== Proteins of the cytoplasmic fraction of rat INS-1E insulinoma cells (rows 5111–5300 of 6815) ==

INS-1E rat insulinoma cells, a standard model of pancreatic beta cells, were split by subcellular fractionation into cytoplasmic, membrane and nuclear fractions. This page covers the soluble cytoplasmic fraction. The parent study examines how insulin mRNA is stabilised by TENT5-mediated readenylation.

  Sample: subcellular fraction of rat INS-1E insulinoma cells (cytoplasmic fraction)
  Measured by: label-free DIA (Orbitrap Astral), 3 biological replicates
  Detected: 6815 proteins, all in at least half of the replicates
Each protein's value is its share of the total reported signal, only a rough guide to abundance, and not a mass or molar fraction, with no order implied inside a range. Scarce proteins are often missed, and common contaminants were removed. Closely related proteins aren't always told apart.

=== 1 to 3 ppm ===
Abat (4-aminobutyrate aminotransferase, mitochondrial) [P50554]; Abca2 (ATP-binding cassette sub-family A member 2) [Q9ESR9]; Abca6 (ATP binding cassette subfamily A member 6) [M0R890]; Abhd11 (sn-1-specific diacylglycerol lipase ABHD11) [D3ZXK4]; Acd (Adrenocortical dysplasia protein homolog) [Q4FZR5]; Adam22 (ADAM metallopeptidase domain 22) [A0A8I6AMW2]; Afg3l2 (AFG3 like matrix AAA peptidase subunit 2) [F1LN92]; Amot (Angiomotin) [A0A0G2JX94]; Angel2 (Angel homolog 2) [F1LT13]; Aptx (Aprataxin) [Q8K4H4]; Arhgap23 (Rho GTPase activating protein 23) [F1M2D4]; Arhgef10l (Rho guanine nucleotide exchange factor 10-like protein) [A0A8I5ZLV5]; Arl6ip1 (ADP-ribosylation factor like GTPase 6 interacting protein 1) [Q7TMZ5]; Atf2 (Cyclic AMP-dependent transcription factor ATF-2) [Q00969]; Atp11b (Phospholipid-transporting ATPase) [A0ABK0KX31]; Atrx (Transcriptional regulator ATRX) [A0A8I6GFB1]; Aven (Apoptosis and caspase activation inhibitor) [A0A8I6G485]; Bcl7b (BAF chromatin remodeling complex subunit BCL7B) [B1H245]; Bin3 (Bridging integrator 3) [Q68FW8]; Btbd9 (BTB/POZ domain-containing protein 9) [Q5PQR3]; Btrc (Beta-transducin repeat containing E3 ubiquitin protein ligase) [A0A8I5ZWB9]; C1qtnf1 (Complement C1q tumor necrosis factor-related protein 1) [Q5XIG2]; C9h2orf49 (Ashwin) [Q5RJT0]; Casd1 (CAS1 domain containing 1) [M0R6Q0]; Cbx6 (Chromobox 6) [E9PT11]; Cby1 (Protein chibby homolog 1) [Q8K4I6].
Ccdc137 (Coiled-coil domain containing 137) [M0RAS3]; Ccdc82 (Coiled-coil domain-containing protein 82) [Q66H73]; Cdc26 (Anaphase-promoting complex subunit CDC26) [Q6YDN7]; Cenpk (Centromere protein K) [A0A8I6G7L9]; Cetn3 (Centrin-3) [G3V821]; Chaf1a (Chromatin assembly factor 1 subunit A) [A0ABK0LHP5]; Clu (Clusterin) [P05371]; Creb1 (Cyclic AMP-responsive element-binding protein 1) [P15337]; Csnk1g1 (non-specific serine/threonine protein kinase) [A0A0G2K7C4]; Cyp20a1 (Cytochrome P450, family 20, subfamily a, polypeptide 1) [F1LSK6]; Dact1 (Dishevelled-binding antagonist of beta-catenin 1) [A0ABK0LXX0]; Def8 (Differentially expressed in FDCP 8 homolog) [Q4V8I4]; Dis3l (DIS3-like exonuclease 1) [Q5U2P0]; Dld (Dihydrolipoyl dehydrogenase, mitochondrial) [Q6P6R2]; Dnajc27 (DnaJ homolog subfamily C member 27) [Q6IML7]; Dnajc5 (DnaJ homolog subfamily C member 5) [P60905]; Eaf1 (ELL associated factor 1) [D4A2G7]; Eci1 (Enoyl-CoA delta isomerase 1, mitochondrial) [P23965]; Efcab14 (EF-hand calcium binding domain 14) [A0A8I5ZXN8]; ENSRNOG00000063117 (LINE-1 retrotransposable element ORF1 protein) [A0A8I6AJ21]; Epb41l4b (Band 4.1-like protein 4B) [B2RYE5]; Ephb2 (receptor protein-tyrosine kinase) [F1MAJ0]; Ezh1 ([histone H3]-lysine(27) N-trimethyltransferase) [F1LZH3]; Fam120c (Family with sequence similarity 120 member C) [A0A8I6A052]; Fbxl12 (F-box/LRR-repeat protein 12) [F7FJ48]; Fbxl20 (F-box and leucine-rich repeat protein 20) [A0ABK0LE47].
Fgf12 (Fibroblast growth factor 12) [P61150]; Foxp4 (Forkhead box P4) [A0A0G2JXI7]; Foxred1 (FAD-dependent oxidoreductase domain-containing protein 1) [D3ZEH2]; Fyn (Tyrosine-protein kinase Fyn) [Q62844]; Gdap2 (Ganglioside-induced differentiation-associated-protein 2) [Q66H63]; Glis3 (GLIS family zinc finger 3) [A0ABK0LU03]; Glrx2 (Glutaredoxin-2, mitochondrial) [Q6AXW1]; Gon4l (GON-4-like protein) [Q535K8]; Gtse1 (G-2 and S-phase expressed 1) [A0A8I6GJ39]; Hacl1 (2-hydroxyacyl-CoA lyase) [A0A8I6ACR4]; Haus2 (HAUS augmin like complex subunit 2) [A0A096MJA8]; Hdhd3 (Haloacid dehalogenase-like hydrolase domain-containing protein 3) [A6J7V3]; Heca (Hdc homolog, cell cycle regulator) [F1M590]; Helz2 (3'-5' exoribonuclease HELZ2) [D4ADC2]; Hint3 (Adenosine 5'-monophosphoramidase HINT3) [Q8K3P7]; Hivep2 (HIVEP zinc finger 2) [G3V7H8]; Hmgxb3 (HMG-box containing 3) [F1MAL8]; Hpse (Heparanase) [F1M581]; Iars2 (Isoleucine--tRNA ligase, mitochondrial) [A0A0G2K261]; Iftap (Intraflagellar transport associated protein) [A0ABK0L9T8]; Igfbp7 (Insulin-like growth factor binding protein 7) [F1M9B2]; Il1r1 (Interleukin-1 receptor type 1) [A0A0G2K6N4]; Ints14 (Integrator complex subunit 14) [Q66H58]; Isy1 (Pre-mRNA-splicing factor ISY1 homolog) [Q6AYB3]; Jade2 (Jade family PHD finger 2) [A0ABK0LGU8]; Jmjd7 (Bifunctional peptidase and (3S)-lysyl hydroxylase JMJD7) [D3ZZV5].
Kank2 (KN motif and ankyrin repeat domain-containing protein 2) [D3ZD05]; Kansl3 (KAT8 regulatory NSL complex subunit 3) [Q3KR73]; Kcnj11 (ATP-sensitive inward rectifier potassium channel 11) [P70673]; Kif13a (Kinesin family member 13A) [A0ABK0KY38]; Lgmn (Legumain) [Q9R0J8]; LOC102548286 (Peroxisomal biogenesis factor 19) [A0ABK0L9Y0]; LOC134478825 (Zinc finger protein 780B) [A0ABK0LRD5]; Lsr (Lipolysis-stimulated lipoprotein receptor) [Q9WU74]; Mapkbp1 (Mitogen activated protein kinase binding protein 1) [D3ZSY0]; Mecp2 (Methyl-CpG-binding protein 2) [Q00566]; Med11 (Mediator of RNA polymerase II transcription subunit 11) [A0A0G2K2A7]; Med24 (Mediator of RNA polymerase II transcription subunit 24) [A0A8L2Q599]; Med25 (Mediator of RNA polymerase II transcription subunit 25) [A0A8I6AJG1]; Mettl25 (Methyltransferase like 25) [A0A8I6GC39]; Mfge8 (Lactadherin) [P70490]; Mgat5 (Alpha-1,6-mannosylglycoprotein 6-beta-N-acetylglucosaminyltransferase A) [Q08834]; Mideas (Mitotic deacetylase associated SANT domain protein) [D4ACA6]; Mrgbp (MRG domain binding protein) [G3V751]; Mrpl1 (Large ribosomal subunit protein uL1m) [A0A0G2JWU3]; Mug2 (Murinoglobulin 2) [A0A8I6AQK4]; Myrip (Rab effector MyRIP) [Q7TNY7]; Ndufaf7 (Protein arginine methyltransferase NDUFAF7) [A0ABK0L4F1]; Noct (Nocturnin) [Q9ET55]; Nprl3 (GATOR complex protein NPRL3) [A0A8I6AV56]; Nras (GTPase NRas) [Q04970]; Numb (Protein numb homolog) [Q2LC84].
Ociad1 (OCIA domain-containing protein 1) [Q5XIG4]; Osbpl10 (Oxysterol-binding protein) [F1LWM8]; P4ha1 (Prolyl 4-hydroxylase subunit alpha-1) [P54001]; Palm (Paralemmin-1) [Q920Q0]; Pard6g (Par-6 family cell polarity regulator gamma) [A0ABK0M1M4]; Pik3r3 (Phosphoinositide-3-kinase regulatory subunit 3) [G3V605]; Plk5 (Polo-like kinase 5) [D3ZY07]; Pms2 (PMS1 homolog 2, mismatch repair system component) [A0A0G2JW47]; Psd (Pleckstrin and Sec7 domain containing) [G3V8J5]; Pstpip2 (Proline-serine-threonine phosphatase-interacting protein 2) [A0A8I5ZZT4]; Qpct (Glutaminyl-peptide cyclotransferase) [D4AC85]; Qsox2 (Sulfhydryl oxidase) [D3ZP13]; Rab13 (Ras-related protein Rab-13) [P35286]; Rab36 (RAB36, member RAS oncogene family) [A0ABK0L3X9]; Ralgps1 (Ras-specific guanine nucleotide-releasing factor RalGPS1) [D3ZLR4]; Rbm19 (RNA binding motif protein 19) [A0ABK0LLW4]; Rbm27 (RNA binding motif protein 27) [A0ABK0L4J7]; Rc3h1 (RING-type E3 ubiquitin transferase) [A0A8I5ZR20]; Reep4 (Receptor expression-enhancing protein 4) [Q4QQW1]; Rflna (Refilin A) [A0ABK0M354]; RGD1311745 (Similar to RIKEN cDNA 1110059G10) [A0A8L2Q233]; Rpgrip1l (Rpgrip1-like) [A0ABK0L5P7]; RT1-CE16 (RT1 class I, locus CE16) [A0ABK0L6U0]; Rundc1 (RUN domain containing 1) [A0A8I6AEI2]; Rundc3b (RUN domain-containing protein 3B) [Q3B7K9]; S100a13 (S100 calcium binding protein A13) [A0ABK0L907].
S100a4 (Protein S100-A4) [P05942]; Scaf4 (SR-related CTD-associated factor 4) [A0A8L2QMU1]; Scamp5 (Secretory carrier-associated membrane protein 5) [Q9JKE3]; Sclt1 (Sodium channel and clathrin linker 1) [Q8CJ99]; Sharpin (Sharpin) [Q9EQL9]; Sil1 (Nucleotide exchange factor SIL1) [Q6P6S4]; Sin3a (Paired amphipathic helix protein Sin3a) [D3ZBP2]; Slc12a7 (Solute carrier family 12 member 7) [A0A0G2K8S1]; Slc25a40 (Mitochondrial glutathione transporter SLC25A40) [Q498U3]; Slc35g2 (Solute carrier family 35 member G2) [Q5M7A3]; Slc38a2 (Sodium-coupled neutral amino acid symporter 2) [Q9JHE5]; Slc7a1 (High affinity cationic amino acid transporter 1) [P30823]; Slc8a1 (Sodium/calcium exchanger 1) [Q01728]; Slit1 (Slit homolog 1 protein) [O88279]; Socs7 (Suppressor of cytokine signaling 7) [A0A8I6GM80]; Sort1 (Sortilin) [O54861]; Srcin1 (SRC kinase signaling inhibitor 1) [A0A8I5ZQE0]; Stx1a (Syntaxin-1A) [P32851]; Stx3 (Syntaxin-3) [Q08849]; Stx6 (Syntaxin-6) [Q63635]; Swsap1 (SWIM-type zinc finger 7 associated protein 1) [A0ABK0M4I8]; Tacc1 (Transforming, acidic coiled-coil containing protein 1) [A0A0G2K9K2]; Taf2 (Transcription initiation factor TFIID subunit 2) [F1LNY6]; Tbc1d25 (TBC1 domain family, member 25) [A0A8I6ALA8]; Tcof1 (Treacle ribosome biogenesis factor 1) [D4A206]; Tead1 (TEA domain transcription factor 1) [A0A0G2K2N3].
Tfe3 (Transcription factor binding to IGHM enhancer 3) [A0A8I5ZU56]; Thap11 (THAP domain-containing protein 11) [D3ZHX2]; Tia1 (TIA1 cytotoxic granule-associated RNA binding protein) [A0A8I6AQH6]; Tmem63b (Transmembrane protein 63B) [A0ABK0LLA6]; Tp53bp2 (Tumor protein p53 binding protein, 2) [F1M5H6]; Trak1 (Trafficking kinesin protein 1) [A0A8I6AI05]; Trim8 (Tripartite motif-containing 8) [A0ABK0M4P2]; Tsfm (Elongation factor Ts, mitochondrial) [Q9QYU2]; Tspan31 (Tetraspanin-31) [Q5U1V9]; Tspan7 (Tetraspanin) [B0BNE7]; Ttc28 (Tetratricopeptide repeat protein 28) [A0A8I5ZRJ0]; Ttc8 (Tetratricopeptide repeat domain 8) [A0A8I5ZJC8]; Txnl4b (Thioredoxin-like protein) [Q5FVI5]; Ubtd2 (Ubiquitin domain containing 2) [A0A8I6A1L9]; Usf2 (Upstream stimulatory factor 2) [Q63665]; Usp28 (Ubiquitin carboxyl-terminal hydrolase 28) [D3ZJ96]; Usp51 (Ubiquitin carboxyl-terminal hydrolase) [D3ZUR6]; Washc2c (WASH complex subunit 2C) [A0A8I5ZQB3]; Wdfy2 (WD repeat and FYVE domain containing 2) [D4A0J0]; Wdr89 (WD repeat-containing protein 89) [Q5FVP5]; Wee1 (Wee1-like protein kinase) [Q63802]; Wrap73 (WD repeat containing, antisense to TP73) [A0A8I5YCM5]; Wwp1 (NEDD4-like E3 ubiquitin-protein ligase WWP1) [F7FIK1]; Zbtb11 (Zinc finger and BTB domain-containing protein 11) [D3ZDP9]; Zbtb47 (Zinc finger and BTB domain containing 47) [D3ZQI7]; Zc3h12c (Zinc finger CCCH type containing 12C) [D3ZSI6].
Zc3h14 (Zinc finger CCCH domain-containing protein 14) [A0ABK0L1Q6]; Zfp36l2 (mRNA decay activator protein ZFP36) [D3ZHK9]; Zfp451 (Zinc finger protein 451) [G3V7N7]; Zfp532 (Zinc finger protein 532) [A0A0G2JZQ5]; Zfp593 (Zinc finger protein 593) [F7FMG9]; Zfp598 (RING-type E3 ubiquitin transferase) [D3ZR64]; Zftraf1 (Zinc finger TRAF-type-containing protein 1) [P0DW89]; Znf414 (Zinc finger protein 414) [Q5PPH4].